**lpxB Lipid-A-disaccharide synthase, Pseudomonas aeruginosa**

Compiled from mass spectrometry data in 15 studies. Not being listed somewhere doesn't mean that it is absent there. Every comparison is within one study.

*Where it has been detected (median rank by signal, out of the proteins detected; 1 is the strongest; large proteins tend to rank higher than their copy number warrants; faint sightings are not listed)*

- cultured cells (Pseudomonas aeruginosa with Pseudomonas phage WCHPA-P1): no. 700 of 3400 (1 study)
- cultured cells: no. 1400 of 2800 (12 studies, middle half 1000 to 1700)
- cultured cells (Pseudomonas aeruginosa with Pseudomonas phage phiKZ): no. 1600 of 3000 (2 studies, 1500 to 1700)
- intracellular in epithelial cells (Pseudomonas aeruginosa with Homo sapiens): no. 2600 of 4200 (1 study)

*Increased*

- nutrient-replete growth vs 48 h nitrogen starvation, in Pseudomonas aeruginosa UCBPP-PA14 cells in MOPS minimal medium: 1.9× (n=4)
- 3 h vs 1 h of growth, in Pseudomonas aeruginosa PA14 liquid cultures: 1.5× (n=4)